## Candida albicans rRNA-binding ribosome biosynthesis protein (RPF1)

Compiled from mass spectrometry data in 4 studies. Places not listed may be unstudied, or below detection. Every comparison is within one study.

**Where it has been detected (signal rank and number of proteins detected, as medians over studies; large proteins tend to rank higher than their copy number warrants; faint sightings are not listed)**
cultured cells  no. 1400 of 3600 (3 studies, 500 to 2100)
bone marrow-derived macrophages (Mus musculus with Candida albicans)  no. 4800 of 9300 (1 study)

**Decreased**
Spider medium vs YNB minimal medium — Candida albicans SC5314 cells — 1.7× (n=4)